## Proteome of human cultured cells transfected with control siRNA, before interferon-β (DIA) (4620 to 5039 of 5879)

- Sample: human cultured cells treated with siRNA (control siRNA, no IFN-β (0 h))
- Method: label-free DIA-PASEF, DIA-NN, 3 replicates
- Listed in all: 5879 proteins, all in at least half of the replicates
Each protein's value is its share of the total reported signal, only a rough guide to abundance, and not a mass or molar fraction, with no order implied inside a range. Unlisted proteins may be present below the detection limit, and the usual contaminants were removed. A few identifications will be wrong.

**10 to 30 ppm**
- ABHD14B [Q96IU4]
- ABL2 [P42684]
- ACTR10 [Q9NZ32]
- ACTR5 [Q9H9F9]
- ADCY3 [O60266]
- ADCY6 [O43306]
- ADI1 [Q9BV57]
- AFDN [P55196]
- AFG2B [Q9BVQ7]
- AGFG2 [O95081]
- AGPAT1 [Q99943]
- AHDC1 [Q5TGY3]
- AKAP11 [Q9UKA4]
- AKT1S1 [Q96B36]
- ANAPC10 [Q9UM13]
- ANKRD27 [Q96NW4]
- ANKRD40 [Q6AI12]
- ANKRD52 [Q8NB46]
- AP4B1 [Q9Y6B7]
- APIP [Q96GX9]
- ARK2N [Q96B23]
- ARL5B [Q96KC2]
- ARMC1 [Q9NVT9]
- ARRB2 [P32121]
- ARSA [P15289]
- ASB9 [Q96DX5]
- ASL [P04424]
- ATG16L1 [Q676U5]
- ATG5 [Q9H1Y0]
- ATN1 [P54259]
- ATP11B [Q9Y2G3]
- ATP13A3 [Q9H7F0]
- ATP6V1D [Q9Y5K8]
- ATP6V1F [Q16864]
- ATXN1L [P0C7T5]
- B4GALNT1 [Q00973]
- BCAR3 [O75815]
- BCAS3 [Q9H6U6]
- BDH2 [Q9BUT1]
- BECN1 [Q14457]
- BICD2 [Q8TD16]
- BIN3 [Q9NQY0]
- BIRC6 [Q9NR09]
- BLTP3A [Q6BDS2]
- BMP2K [Q9NSY1]
- BNIP2 [Q12982]
- BOLA3 [Q53S33]
- BRD1 [O95696]
- BRD2 [P25440]
- BTBD2 [Q9BX70]
- C18orf21 [Q32NC0]
- C3orf33 [Q6P1S2]
- CA2 [P00918]
- CAMK2G [Q13555]
- CAPN5 [O15484]
- CASKIN2 [Q8WXE0]
- CCDC25 [Q86WR0]
- CCNB1 [P14635]
- CCNT1 [O60563]
- CDC40 [O60508]
- CDYL [Q9Y232]
- CENPC [Q03188]
- CEP41 [Q9BYV8]
- CHAF1B [Q13112]
- CHD2 [O14647]
- CHMP7 [Q8WUX9]
- CHTF18 [Q8WVB6]
- CHUK [O15111]
- CIRBP [Q14011]
- CLN8 [Q9UBY8]
- CMC4 [P56277]
- CNBP [P62633]
- CNOT10 [Q9H9A5]
- CNOT7 [Q9UIV1]
- COG8 [Q96MW5]
- COL12A1 [Q99715]
- COMMD10 [Q9Y6G5]
- COMMD4 [Q9H0A8]
- COMMD6 [Q7Z4G1]
- CRELD1 [Q96HD1]
- CSNK1E [P49674]
- CUEDC1 [Q9NWM3]
- CWC25 [Q9NXE8]
- DAAM1 [Q9Y4D1]
- DCN [P07585]
- DCTD [P32321]
- DGAT1 [O75907]
- DGKA [P23743]
- DGLUCY [Q7Z3D6]
- DHRSX [Q8N5I4]
- DHX8 [Q14562]
- DIAPH2 [O60879]
- DNAAF10 [Q96MX6]
- DNAJC13 [O75165]
- DOCK6 [Q96HP0]
- DTX2 [Q86UW9]
- DVL3 [Q92997]
- DYRK1A [Q13627]
- E2F4 [Q16254]
- EEFSEC [P57772]
- EIF2AK3 [Q9NZJ5]
- EIF4EBP1 [Q13541]
- ELF1 [P32519]
- ELP1 [O95163]
- EMC9 [Q9Y3B6]
- EML2 [O95834]
- EMSY [Q7Z589]
- ENTPD6 [O75354]
- EOGT [Q5NDL2]
- EP300 [Q09472]
- EPB41 [P11171]
- EPN2 [O95208]
- ERCC4 [Q92889]
- ERCC5 [P28715]
- EXOG [Q9Y2C4]
- FAM114A1 [Q8IWE2]
- FAM120C [Q9NX05]
- FAS [P25445]
- FBXO17 [Q96EF6]
- FCGBP [Q9Y6R7]
- FIBP [O43427]
- FNTB [P49356]
- FOCAD [Q5VW36]
- FRMD8 [Q9BZ67]
- FYTTD1 [Q96QD9]
- GAL3ST1 [Q99999]
- GALNS [P34059]
- GAPVD1 [Q14C86]
- GAS6 [Q14393]
- GBA3 [Q9H227]
- GBP2 [P32456]
- GET1 [O00258]
- GGT7 [Q9UJ14]
- GINM1 [Q9NU53]
- GK/GK3 [P32189]
- GLYCTK [Q8IVS8]
- GNL1 [P36915]
- GNPNAT1 [Q96EK6]
- GOLT1B [Q9Y3E0]
- GPHN [Q9NQX3]
- GPS2 [Q13227]
- GTF2E2 [P29084]
- GTPBP1 [O00178]
- GUF1 [Q8N442]
- HAUS5 [O94927]
- HDDC3 [Q8N4P3]
- HEATR6 [Q6AI08]
- HECTD4 [Q9Y4D8]
- HELZ2 [Q9BYK8]
- HIRA [P54198]
- HLTF [Q14527]
- HMCES [Q96FZ2]
- HPS3 [Q969F9]
- HSF1 [Q00613]
- HYCC1 [Q9BYI3]
- IFIT3 [O14879]
- IFT27 [Q9BW83]
- IGF2 [P01344]
- IGLL5 [B9A064]
- INAVA [Q3KP66]
- ING2 [Q9H160]
- ING5 [Q8WYH8]
- INO80 [Q9ULG1]
- INPP4B [O15327]
- INPPL1 [O15357]
- INTS10 [Q9NVR2]
- INTS14 [Q96SY0]
- INTS2 [Q9H0H0]
- IQGAP2 [Q13576]
- IRF9 [Q00978]
- ITPKC [Q96DU7]
- JUNB [P17275]
- KIF22 [Q14807]
- KLHDC4 [Q8TBB5]
- KRI1 [Q8N9T8]
- KSR1 [Q8IVT5]
- L1CAM [P32004]
- L1RE1 [Q9UN81]
- LPIN1 [Q14693]
- LRBA [P50851]
- LRCH4 [O75427]
- LRP5 [O75197]
- LRRC41 [Q15345]
- LRSAM1 [Q6UWE0]
- LSM2 [Q9Y333]
- LTN1 [O94822]
- LTV1 [Q96GA3]
- LXN [Q9BS40]
- MACO1 [Q8N5G2]
- MALT1 [Q9UDY8]
- MAN2A2 [P49641]
- MANBA [O00462]
- MAP1S [Q66K74]
- MAP4K5 [Q9Y4K4]
- MAU2 [Q9Y6X3]
- MBD3 [O95983]
- MCEE [Q96PE7]
- MCRIP2 [Q9BUT9]
- MCTS1 [Q9ULC4]
- MEAF6 [Q9HAF1]
- MED24 [O75448]
- MED25 [Q71SY5]
- MGA [Q8IWI9]
- MGAM [O43451]
- MGAT4B [Q9UQ53]
- MORC3 [Q14149]
- MORF4L2 [Q15014]
- MRM2 [Q9UI43]
- MRPL57 [Q9BQC6]
- MTIF3 [Q9H2K0]
- MTMR6 [Q9Y217]
- MTX3 [Q5HYI7]
- MUL1 [Q969V5]
- MYD88 [Q99836]
- MYO5C [Q9NQX4]
- MYORG [Q6NSJ0]
- NAA30 [Q147X3]
- NAV3 [Q8IVL0]
- NAXD [Q8IW45]
- NCAPD3 [P42695]
- NCAPG2 [Q86XI2]
- NCBP2AS2 [Q69YL0]
- NCOA6 [Q14686]
- NCOA7 [Q8NI08]
- NCS1 [P62166]
- NDE1 [Q9NXR1]
- NDST1 [P52848]
- NEDD1 [Q8NHV4]
- NEIL2 [Q969S2]
- NFAT5 [O94916]
- NFKBIB [Q15653]
- NFRKB [Q6P4R8]
- NFX1 [Q12986]
- NFXL1 [Q6ZNB6]
- NHERF2 [Q15599]
- NID1 [P14543]
- NIPA1 [Q7RTP0]
- NOL8 [Q76FK4]
- NOMO3/NOMO2 [P69849]
- NOVA1 [P51513]
- NPEPL1 [Q8NDH3]
- NRBP1 [Q9UHY1]
- NRG1 [Q02297]
- NSMCE1 [Q8WV22]
- NT5C3B [Q969T7]
- NT5DC1 [Q5TFE4]
- NUDT4 [Q9NZJ9]
- NUP42 [O15504]
- NXT2/NXT1 [Q9NPJ8]
- OGFOD1 [Q8N543]
- OGFOD3 [Q6PK18]
- P3H2 [Q8IVL5]
- PAAF1 [Q9BRP4]
- PAPPA [Q13219]
- PARP12 [Q9H0J9]
- PAWR [Q96IZ0]
- PAXBP1 [Q9Y5B6]
- PDE4D [Q08499]
- PDK1 [Q15118]
- PEG10 [Q86TG7]
- PGAP4 [Q9BRR3]
- PGM2 [Q96G03]
- PHC3 [Q8NDX5]
- PHF23 [Q9BUL5]
- PHF3 [Q92576]
- PHF6 [Q8IWS0]
- PHKB [Q93100]
- PIBF1 [Q8WXW3]
- PKP2 [Q99959]
- PMS2 [P54278]
- PNISR [Q8TF01]
- PNPLA4 [P41247]
- POLA2 [Q14181]
- PPFIA1 [Q13136]
- PPM1H [Q9ULR3]
- PPP1R9A [Q9ULJ8]
- PPP4R3B [Q5MIZ7]
- PPWD1 [Q96BP3]
- PRCP [P42785]
- PREP [P48147]
- PRIM2 [P49643]
- PRKCI [P41743]
- PRTFDC1 [Q9NRG1]
- PSMB8 [P28062]
- PSME3IP1 [Q9GZU8]
- PYGM [P11217]
- QPCT [Q16769]
- QSER1 [Q2KHR3]
- RAB11FIP5 [Q9BXF6]
- RAB43 [Q86YS6]
- RABGAP1 [Q9Y3P9]
- RAD18 [Q9NS91]
- RAF1 [P04049]
- RAI1 [Q7Z5J4]
- RAP1GAP [P47736]
- RBBP6 [Q7Z6E9]
- RBFOX2/RBFOX1 [O43251]
- RBM6 [P78332]
- RBMS1 [P29558]
- REEP3 [Q6NUK4]
- RELB [Q01201]
- RFFL [Q8WZ73]
- RFK [Q969G6]
- RFX1 [P22670]
- RGN [Q15493]
- RINT1 [Q6NUQ1]
- RIOK3 [O14730]
- RNF113A [O15541]
- RNF19A [Q9NV58]
- RNF34 [Q969K3]
- ROR1 [Q01973]
- RPS6KA1 [Q15418]
- RPS6KB2 [Q9UBS0]
- SCLY [Q96I15]
- SCML2 [Q9UQR0]
- SCRN2 [Q96FV2]
- SEC61A2 [Q9H9S3]
- SELENOT [P62341]
- SETD1A [O15047]
- SEZ6L2 [Q6UXD5]
- SGCD [Q92629]
- SGF29 [Q96ES7]
- SGMS2 [Q8NHU3]
- SIRT1 [Q96EB6]
- SLC12A6 [Q9UHW9]
- SLC16A6 [O15403]
- SLC25A16 [P16260]
- SLC25A32 [Q9H2D1]
- SLC26A2 [P50443]
- SLC2A13 [Q96QE2]
- SLC2A6 [Q9UGQ3]
- SLC30A6 [Q6NXT4]
- SLC35E1 [Q96K37]
- SLC5A6 [Q9Y289]
- SLC9A7 [Q96T83]
- SMARCAD1 [Q9H4L7]
- SMYD5 [Q6GMV2]
- SNAPIN [O95295]
- SNIP1 [Q8TAD8]
- SNRNP27 [Q8WVK2]
- SNX4 [O95219]
- SPAG7 [O75391]
- SPOUT1 [Q5T280]
- SREK1 [Q8WXA9]
- STAMBP [O95630]
- STK17A [Q9UEE5]
- STK3 [Q13188]
- SUPT7L [O94864]
- SYNGR1 [O43759]
- SYNRG [Q9UMZ2]
- TADA2B [Q86TJ2]
- TAF5 [Q15542]
- TAOK3 [Q9H2K8]
- TARBP1 [Q13395]
- TARBP2 [Q15633]
- TBC1D10A [Q9BXI6]
- TBC1D22A [Q8WUA7]
- TBC1D5 [Q92609]
- TDG [Q13569]
- TDRKH [Q9Y2W6]
- TFCP2 [Q12800]
- TFPI2 [P48307]
- THAP4 [Q8WY91]
- THSD7A [Q9UPZ6]
- TIPRL [O75663]
- TKFC [Q3LXA3]
- TMCC1 [O94876]
- TMED8 [Q6PL24]
- TMEM120A [Q9BXJ8]
- TMEM164 [Q5U3C3]
- TMEM41A [Q96HV5]
- TNFRSF21 [O75509]
- TNRC6A [Q8NDV7]
- TPCN1 [Q9ULQ1]
- TPPP3 [Q9BW30]
- TRAPPC11 [Q7Z392]
- TRAPPC12 [Q8WVT3]
- TRIM21 [P19474]
- TRIM24 [O15164]
- TRIP10 [Q15642]
- TRMT61B [Q9BVS5]
- TRMU [O75648]
- TRPC6 [Q9Y210]
- TSEN34 [Q9BSV6]
- TSPYL5 [Q86VY4]
- TTC17 [Q96AE7]
- TXNRD2 [Q9NNW7]
- TYW1 [Q9NV66]
- UBE2A [P49459]
- UBE2H [P62256]
- UBE4B [O95155]
- UBL3 [O95164]
- UBP1 [Q9NZI7]
- UCKL1 [Q9NWZ5]
- UFC1 [Q9Y3C8]
- UPRT [Q96BW1]
- UQCC4 [Q4G0I0]
- URGCP [Q8TCY9]
- USP24 [Q9UPU5]
- VPS26B [Q4G0F5]
- WDR13 [Q9H1Z4]
- WDR48 [Q8TAF3]
- WWP2 [O00308]
- XIAP [P98170]
- XPO4 [Q9C0E2]
- YIF1A [O95070]
- YPEL5 [P62699]
- YTHDF1 [Q9BYJ9]
- YTHDF2 [Q9Y5A9]
- ZFC3H1 [O60293]
- ZFP36L2 [P47974]
- ZFYVE16 [Q7Z3T8]
- ZGPAT [Q8N5A5]
- ZMIZ1 [Q9ULJ6]
- ZMYM2 [Q9UBW7]
- ZNF106 [Q9H2Y7]
- ZNF280C [Q8ND82]
- ZNF428 [Q96B54]
- ZNF512 [Q96ME7]
- ZNF609 [O15014]